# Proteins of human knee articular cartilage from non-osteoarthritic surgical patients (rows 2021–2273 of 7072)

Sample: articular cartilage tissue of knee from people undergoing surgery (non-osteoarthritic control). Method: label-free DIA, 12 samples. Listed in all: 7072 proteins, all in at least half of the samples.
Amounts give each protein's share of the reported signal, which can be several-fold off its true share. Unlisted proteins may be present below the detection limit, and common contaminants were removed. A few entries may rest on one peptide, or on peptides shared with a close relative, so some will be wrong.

2021. Poly [ADP-ribose] polymerase 1 (PARP1); 47 ppm
2022. CYFIP-related Rac1 interactor A (CYRIA); 47 ppm
2023. RNA-binding protein 8A (RBM8A); 47 ppm
2024. Transmembrane protein 263 (TMEM263); 47 ppm
2025. THUMP domain-containing protein 1 (THUMPD1); 47 ppm
2026. 26S proteasome non-ATPase regulatory subunit 9 (PSMD9); 47 ppm
2027. Interleukin-17D (IL17D); 46 ppm, detected in 11 of 12
2028. Prolyl endopeptidase (PREP); 46 ppm
2029. Anoctamin-6 (ANO6); 46 ppm
2030. Syndecan-3 (SDC3); 46 ppm, detected in 8 of 12
2031. Adapter molecule crk (CRK); 46 ppm
2032. Sorting nexin-12 (SNX12); 46 ppm
2033. Vesicle-associated membrane protein-associated protein B/C (VAPB); 46 ppm
2034. Plasma membrane calcium-transporting ATPase 2 (ATP2B2); 46 ppm, detected in 10 of 12
2035. High mobility group nucleosome-binding domain-containing protein 4 (HMGN4); 46 ppm, detected in 10 of 12
2036. Myeloperoxidase (MPO); 46 ppm
2037. Cysteine--tRNA ligase, cytoplasmic (CARS1); 46 ppm
2038. Glutaredoxin-3 (GLRX3); 46 ppm
2039. Podocan-like protein 1 (PODNL1); 46 ppm
2040. 3-hydroxyanthranilate 3,4-dioxygenase (HAAO); 46 ppm
2041. Coiled-coil domain-containing protein 93 (CCDC93); 46 ppm
2042. Ubiquitin-like modifier-activating enzyme 6 (UBA6); 46 ppm
2043. CCAAT/enhancer-binding protein beta (CEBPB); 46 ppm, detected in 7 of 12
2044. Lysosomal protective protein (CTSA); 46 ppm
2045. Vitamin K-dependent protein C (PROC); 46 ppm
2046. Ras-related protein Rab-31 (RAB31); 46 ppm
2047. NADH dehydrogenase [ubiquinone] 1 alpha subcomplex subunit 13 (NDUFA13); 46 ppm
2048. Vacuolar protein sorting-associated protein 26B (VPS26B); 46 ppm
2049. Stabilin-1 (STAB1); 46 ppm
2050. Folate receptor beta (FOLR2); 46 ppm
2051. Tumor necrosis factor receptor superfamily member 16 (NGFR); 46 ppm, detected in 11 of 12
2052. Protein disulfide-isomerase A5 (PDIA5); 46 ppm
2053. Lipid scramblase CLPTM1L (CLPTM1L); 46 ppm, detected in 11 of 12
2054. ATP-dependent RNA helicase DDX19A (DDX19A); 45 ppm
2055. Pre-mRNA-processing factor 19 (PRPF19); 45 ppm
2056. CXXC motif containing zinc binding protein (CZIB); 45 ppm
2057. Beta-centractin (ACTR1B); 45 ppm
2058. Eukaryotic translation initiation factor 4B (EIF4B); 45 ppm
2059. Mitochondrial peptide methionine sulfoxide reductase (MSRA); 45 ppm
2060. Isocitrate dehydrogenase [NAD] subunit gamma, mitochondrial (IDH3G); 45 ppm
2061. Chitinase domain-containing protein 1 (CHID1); 45 ppm
2062. Reticulocalbin-3 (RCN3); 45 ppm
2063. AP-3 complex subunit sigma-1 (AP3S1); 45 ppm
2064. Acylglycerol kinase, mitochondrial (AGK); 45 ppm
2065. Tyrosine-protein phosphatase non-receptor type 11 (PTPN11); 45 ppm
2066. Junctional adhesion molecule C (JAM3); 45 ppm
2067. RNA transcription, translation and transport factor protein (RTRAF); 45 ppm
2068. DNA-dependent protein kinase catalytic subunit (PRKDC); 45 ppm
2069. MICOS complex subunit MIC19 (CHCHD3); 45 ppm
2070. Proteasome subunit beta type-9 (PSMB9); 45 ppm
2071. Histone-lysine N-methyltransferase SETD7 (SETD7); 45 ppm
2072. Ragulator complex protein LAMTOR4 (LAMTOR4); 45 ppm
2073. Beta-glucuronidase (GUSB); 45 ppm
2074. Gamma-sarcoglycan (SGCG); 45 ppm
2075. Beta-galactosidase (GLB1); 45 ppm
2076. Apoptosis regulator BAX (BAX); 45 ppm
2077. Apolipoprotein L2 (APOL2); 45 ppm
2078. LEM domain-containing protein 2 (LEMD2); 45 ppm
2079. Thymidine kinase 2, mitochondrial (TK2); 44 ppm
2080. Protein PAXX (PAXX); 44 ppm, detected in 11 of 12
2081. Glutaryl-CoA dehydrogenase, mitochondrial (GCDH); 44 ppm
2082. N-acylneuraminate cytidylyltransferase (CMAS); 44 ppm
2083. Transcription elongation factor A protein 1 (TCEA1); 44 ppm
2084. Phenylalanine--tRNA ligase beta subunit (FARSB); 44 ppm
2085. Small ribosomal subunit protein uS14 (RPS29); 44 ppm
2086. Endoplasmic reticulum-Golgi intermediate compartment protein 3 (ERGIC3); 44 ppm
2087. Cleavage and polyadenylation specificity factor subunit 6 (CPSF6); 44 ppm
2088. Cysteine-rich secretory protein LCCL domain-containing 1 (CRISPLD1); 44 ppm, detected in 11 of 12
2089. Paraspeckle component 1 (PSPC1); 44 ppm
2090. V-type proton ATPase subunit C 1 (ATP6V1C1); 44 ppm
2091. Prolyl endopeptidase FAP (FAP); 44 ppm
2092. Pterin-4-alpha-carbinolamine dehydratase (PCBD1); 44 ppm
2093. Ubiquitin-fold modifier-conjugating enzyme 1 (UFC1); 44 ppm
2094. Tapasin (TAPBP); 44 ppm
2095. KN motif and ankyrin repeat domain-containing protein 2 (KANK2); 44 ppm
2096. Plasminogen receptor (KT) (PLGRKT); 44 ppm
2097. Heterogeneous nuclear ribonucleoprotein U-like protein 1 (HNRNPUL1); 44 ppm
2098. Peptidyl-prolyl cis-trans isomerase NIMA-interacting 4 (PIN4); 44 ppm
2099. Target of Myb1 membrane trafficking protein (TOM1); 44 ppm
2100. SPRY domain-containing protein 4 (SPRYD4); 44 ppm
2101. Carbonic anhydrase 9 (CA9); 44 ppm, detected in 10 of 12
2102. SUN domain-containing protein 1 (SUN1); 44 ppm
2103. Glycolipid transfer protein (GLTP); 43 ppm
2104. Basal cell adhesion molecule (BCAM); 43 ppm
2105. PDZ and LIM domain protein 1 (PDLIM1); 43 ppm
2106. Casein kinase II subunit alpha (CSNK2A1); 43 ppm
2107. Serine/threonine-protein kinase 24 (STK24); 43 ppm
2108. Sorbin and SH3 domain-containing protein 2 (SORBS2); 43 ppm
2109. Haloacid dehalogenase-like hydrolase domain-containing protein 2 (HDHD2); 43 ppm
2110. Transmembrane protein with metallophosphoesterase domain (TMPPE); 43 ppm, detected in 7 of 12
2111. Leukocyte-associated immunoglobulin-like receptor 1 (LAIR1); 43 ppm
2112. Protein SCO1 homolog, mitochondrial (SCO1); 43 ppm
2113. Exportin-2 (CSE1L); 43 ppm
2114. NADH-ubiquinone oxidoreductase chain 5 (MT-ND5); 43 ppm
2115. Protein Z-dependent protease inhibitor (SERPINA10); 43 ppm
2116. Peroxidasin homolog (PXDN); 43 ppm
2117. ADP-ribosylation factor-like protein 6-interacting protein 6 (ARL6IP6); 43 ppm, detected in 11 of 12
2118. Lysophospholipase-like protein 1 (LYPLAL1); 43 ppm
2119. NADH dehydrogenase [ubiquinone] 1 alpha subcomplex subunit 8 (NDUFA8); 43 ppm
2120. Echinoderm microtubule-associated protein-like 1 (EML1); 43 ppm
2121. Neutrophil gelatinase-associated lipocalin (LCN2); 43 ppm
2122. Far upstream element-binding protein 2 (KHSRP); 43 ppm
2123. NADH dehydrogenase [ubiquinone] 1 beta subcomplex subunit 11, mitochondrial (NDUFB11); 43 ppm
2124. Lysyl oxidase homolog 2 (LOXL2); 43 ppm
2125. UBX domain-containing protein 2A (UBXN2A); 43 ppm, detected in 6 of 12
2126. Fibroleukin (FGL2); 43 ppm
2127. Titin (TTN); 43 ppm, detected in 8 of 12
2128. Ornithine aminotransferase, mitochondrial (OAT); 43 ppm
2129. Prostaglandin E synthase (PTGES); 43 ppm, detected in 10 of 12
2130. Nucleoporin SEH1 (SEH1L); 42 ppm
2131. Splicing factor 3B subunit 3 (SF3B3); 42 ppm
2132. Vacuolar protein sorting-associated protein 45 (VPS45); 42 ppm
2133. Growth hormone-inducible transmembrane protein (GHITM); 42 ppm
2134. Arpin (ARPIN); 42 ppm
2135. Guanine nucleotide-binding protein G(I)/G(S)/G(O) subunit gamma-4 (GNG4); 42 ppm, detected in 11 of 12
2136. Sec1 family domain-containing protein 1 (SCFD1); 42 ppm
2137. Acyl-coenzyme A thioesterase 2, mitochondrial (ACOT2); 42 ppm, detected in 11 of 12
2138. Leucine--tRNA ligase, cytoplasmic (LARS1); 42 ppm
2139. DnaJ homolog subfamily A member 2 (DNAJA2); 42 ppm
2140. Regulator of microtubule dynamics protein 1 (RMDN1); 42 ppm
2141. Membrane cofactor protein (CD46); 42 ppm, detected in 10 of 12
2142. Eukaryotic translation initiation factor 3 subunit G (EIF3G); 42 ppm
2143. Cysteine-rich and transmembrane domain-containing protein 1 (CYSTM1); 42 ppm, detected in 9 of 12
2144. Cell adhesion molecule 1 (CADM1); 42 ppm
2145. Mitochondrial import receptor subunit TOM20 homolog (TOMM20); 42 ppm, detected in 11 of 12
2146. Transcriptional regulator QRICH1 (QRICH1); 42 ppm, detected in 11 of 12
2147. Geranylgeranyl transferase type-1 subunit beta (PGGT1B); 42 ppm
2148. Endoplasmic reticulum junction formation protein lunapark (LNPK); 42 ppm
2149. Dynactin subunit 4 (DCTN4); 42 ppm
2150. Sigma non-opioid intracellular receptor 1 (SIGMAR1); 42 ppm
2151. A-kinase anchor protein 12 (AKAP12); 42 ppm
2152. L-selectin (SELL); 42 ppm
2153. Electrogenic aspartate/glutamate antiporter SLC25A13, mitochondrial (SLC25A13); 42 ppm
2154. RNA-binding protein with serine-rich domain 1 (RNPS1); 42 ppm
2155. Signal transducer and activator of transcription 5A (STAT5A); 42 ppm
2156. Carboxypeptidase N catalytic chain (CPN1); 42 ppm
2157. Factor VII-activating protease (HABP2); 42 ppm
2158. GTPase KRas (KRAS); 41 ppm
2159. GrpE protein homolog 1, mitochondrial (GRPEL1); 41 ppm
2160. Fructose-1,6-bisphosphatase isozyme 2 (FBP2); 41 ppm
2161. Developmentally-regulated GTP-binding protein 2 (DRG2); 41 ppm
2162. Replication protein A 32 kDa subunit (RPA2); 41 ppm
2163. Histone-binding protein RBBP7 (RBBP7); 41 ppm
2164. Mannosyl-oligosaccharide 1,2-alpha-mannosidase IC (MAN1C1); 41 ppm
2165. Golgi membrane protein 1 (GOLM1); 41 ppm
2166. Protein MIX23 (MIX23); 41 ppm
2167. Dipeptidyl peptidase 1 (CTSC); 41 ppm
2168. Eukaryotic translation initiation factor 4 gamma 1 (EIF4G1); 41 ppm
2169. Nectin-2 (NECTIN2); 41 ppm
2170. AP-3 complex subunit beta-1 (AP3B1); 41 ppm
2171. Paired mesoderm homeobox protein 1 (PRRX1); 41 ppm
2172. GDP-L-fucose synthase (GFUS); 41 ppm
2173. Eukaryotic translation initiation factor 4 gamma 2 (EIF4G2); 41 ppm
2174. Bifunctional epoxide hydrolase 2 (EPHX2); 41 ppm
2175. Thioredoxin domain-containing protein 12 (TXNDC12); 41 ppm
2176. Zinc transporter 7 (SLC30A7); 41 ppm
2177. Charged multivesicular body protein 6 (CHMP6); 41 ppm
2178. PDZ and LIM domain protein 2 (PDLIM2); 41 ppm
2179. Phosphatidylserine synthase 1 (PTDSS1); 41 ppm
2180. Beta-Ala-His dipeptidase (CNDP1); 41 ppm
2181. Eukaryotic peptide chain release factor subunit 1 (ETF1); 41 ppm
2182. Serine/arginine-rich splicing factor 6 (SRSF6); 41 ppm
2183. Palmitoyl-protein thioesterase ABHD10, mitochondrial (ABHD10); 40 ppm
2184. Chromatin accessibility complex protein 1 (CHRAC1); 40 ppm, detected in 10 of 12
2185. Kinectin (KTN1); 40 ppm
2186. Utrophin (UTRN); 40 ppm
2187. Disabled homolog 2 (DAB2); 40 ppm
2188. Coatomer subunit zeta-1 (COPZ1); 40 ppm
2189. HLA class II histocompatibility antigen, DQ beta 1 chain (HLA-DQB1); 40 ppm, detected in 11 of 12
2190. Butyrophilin-like protein 9 (BTNL9); 40 ppm, detected in 8 of 12
2191. Complement C1q tumor necrosis factor-related protein 4 (C1QTNF4); 40 ppm, detected in 11 of 12
2192. Adenosine 5'-monophosphoramidase HINT2 (HINT2); 40 ppm
2193. Vinexin (SORBS3); 40 ppm
2194. CB1 cannabinoid receptor-interacting protein 1 (CNRIP1); 40 ppm
2195. NADH dehydrogenase [ubiquinone] iron-sulfur protein 8, mitochondrial (NDUFS8); 40 ppm
2196. Low affinity immunoglobulin gamma Fc region receptor II-a (FCGR2A); 40 ppm
2197. Hyaluronan and proteoglycan link protein 3 (HAPLN3); 40 ppm
2198. Tyrosine--tRNA ligase, cytoplasmic (YARS1); 40 ppm
2199. Dynactin subunit 5 (DCTN5); 40 ppm
2200. Splicing factor 1 (SF1); 40 ppm
2201. TBC1 domain family member 24 (TBC1D24); 40 ppm
2202. Protein DEK (DEK); 40 ppm
2203. Inorganic pyrophosphatase 2, mitochondrial (PPA2); 40 ppm
2204. Ras-related protein Rab-2B (RAB2B); 40 ppm
2205. Zinc finger protein 22 (ZNF22); 40 ppm, detected in 11 of 12
2206. BOS complex subunit NOMO1 (NOMO1); 40 ppm
2207. Tubulin--tyrosine ligase-like protein 12 (TTLL12); 40 ppm
2208. Interferon-induced transmembrane protein 3 (IFITM3); 40 ppm
2209. MYG1 exonuclease (MYG1); 40 ppm
2210. Calcyphosin (CAPS); 40 ppm
2211. E3 ubiquitin-protein ligase ARIH1 (ARIH1); 40 ppm, detected in 11 of 12
2212. T-cell surface glycoprotein CD8 alpha chain (CD8A); 40 ppm, detected in 6 of 12
2213. Propionyl-CoA carboxylase alpha chain, mitochondrial (PCCA); 40 ppm
2214. Nuclear protein localization protein 4 homolog (NPLOC4); 40 ppm
2215. Vesicle transport protein SEC20 (BNIP1); 40 ppm, detected in 11 of 12
2216. Zinc finger matrin-type protein 2 (ZMAT2); 40 ppm, detected in 9 of 12
2217. Ragulator complex protein LAMTOR3 (LAMTOR3); 40 ppm
2218. Leucine-rich repeat-containing protein 47 (LRRC47); 40 ppm
2219. NADH dehydrogenase [ubiquinone] iron-sulfur protein 2, mitochondrial (NDUFS2); 39 ppm
2220. Formin-like protein 1 (FMNL1); 39 ppm
2221. Sideroflexin-1 (SFXN1); 39 ppm
2222. NADH dehydrogenase [ubiquinone] 1 alpha subcomplex subunit 10, mitochondrial (NDUFA10); 39 ppm
2223. Phagosome assembly factor 1 (PHAF1); 39 ppm, detected in 9 of 12
2224. ABC-type organic anion transporter ABCA8 (ABCA8); 39 ppm
2225. Autotaxin (ENPP2); 39 ppm
2226. Adaptin ear-binding coat-associated protein 2 (NECAP2); 39 ppm
2227. Tumor necrosis factor alpha-induced protein 8-like protein 3 (TNFAIP8L3); 39 ppm, detected in 6 of 12
2228. Syndecan-1 (SDC1); 39 ppm
2229. Cytoglobin (CYGB); 39 ppm
2230. Receptor-type tyrosine-protein phosphatase U (PTPRU); 39 ppm, detected in 8 of 12
2231. Ras-related protein Rab-32 (RAB32); 39 ppm
2232. Eukaryotic translation initiation factor 3 subunit C (EIF3C); 39 ppm
2233. Cystatin-C (CST3); 39 ppm
2234. Carbonic anhydrase 4 (CA4); 39 ppm, detected in 8 of 12
2235. Large ribosomal subunit protein uL3m (MRPL3); 39 ppm
2236. Heme oxygenase 1 (HMOX1); 39 ppm
2237. FAS-associated factor 2 (FAF2); 39 ppm
2238. Guanine nucleotide-binding protein subunit alpha-13 (GNA13); 39 ppm
2239. Protein DDI1 homolog 2 (DDI2); 39 ppm
2240. Secretory carrier-associated membrane protein 3 (SCAMP3); 39 ppm
2241. Endoglin (ENG); 39 ppm
2242. NADH dehydrogenase [ubiquinone] 1 beta subcomplex subunit 5, mitochondrial (NDUFB5); 39 ppm
2243. 5'-AMP-activated protein kinase catalytic subunit alpha-1 (PRKAA1); 39 ppm
2244. Protein FAM136A (FAM136A); 39 ppm, detected in 10 of 12
2245. Heat shock protein 75 kDa, mitochondrial (TRAP1); 39 ppm
2246. Pseudouridine-5'-phosphatase (PUDP); 39 ppm
2247. Adenylosuccinate synthetase isozyme 2 (ADSS2); 39 ppm
2248. Eukaryotic peptide chain release factor GTP-binding subunit ERF3A (GSPT1); 39 ppm
2249. Inosine-5'-monophosphate dehydrogenase 2 (IMPDH2); 39 ppm
2250. Cytochrome b-245 chaperone 1 (CYBC1); 39 ppm
2251. DCN1-like protein 1 (DCUN1D1); 38 ppm
2252. Coronin-7 (CORO7); 38 ppm
2253. Disintegrin and metalloproteinase domain-containing protein 10 (ADAM10); 38 ppm
2254. Serine/threonine-protein kinase 3 (STK3); 38 ppm
2255. Protein phosphatase 1B (PPM1B); 38 ppm
2256. Selenoprotein F (SELENOF); 38 ppm
2257. Dynamin-1 (DNM1); 38 ppm
2258. Glucosamine-6-phosphate deaminase 2 (GNPDA2); 38 ppm
2259. Myelin protein P0 (MPZ); 38 ppm, detected in 10 of 12
2260. Xaa-Pro aminopeptidase 1 (XPNPEP1); 38 ppm
2261. Bone marrow proteoglycan (PRG2); 38 ppm, detected in 9 of 12
2262. Legumain (LGMN); 38 ppm
2263. UV excision repair protein RAD23 homolog A (RAD23A); 38 ppm
2264. Isoleucine--tRNA ligase, cytoplasmic (IARS1); 38 ppm
2265. Dipeptidyl peptidase 3 (DPP3); 38 ppm
2266. Trophoblast glycoprotein (TPBG); 38 ppm
2267. Actin-like protein 6A (ACTL6A); 38 ppm
2268. Ubiquitin-like modifier-activating enzyme ATG7 (ATG7); 38 ppm
2269. Density-regulated protein (DENR); 38 ppm
2270. Heat shock 70 kDa protein 12A (HSPA12A); 38 ppm
2271. Protein BRICK1 (BRK1); 38 ppm, detected in 11 of 12
2272. SUMO-activating enzyme subunit 2 (UBA2); 38 ppm
2273. Syntaxin-4 (STX4); 38 ppm